# Danio rerio IQGAP1 protein (iqgap1) [A0A0F7C9F3]

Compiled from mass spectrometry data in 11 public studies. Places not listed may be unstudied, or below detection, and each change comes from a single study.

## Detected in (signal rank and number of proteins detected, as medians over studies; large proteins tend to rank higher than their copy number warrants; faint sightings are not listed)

sperm	no. 120 of 4700 (1 study)
PAC2 cells	no. 810 of 6400 (1 study)
larva	no. 910 of 6000 (1 study)
heart	no. 570 of 1200 (1 study)
atrium	no. 1200 of 5300 (1 study)
eye	no. 910 of 2700 (1 study)
ventricle	no. 1300 of 5000 (1 study)
gastrointestinal tract	no. 920 of 1700 (1 study)
larval trunk	no. 1800 of 5700 (1 study)
endothelial cells	no. 1100 of 2000 (1 study)
embryo	no. 2200 of 7700 (1 study)
liver	no. 2200 of 5200 (1 study)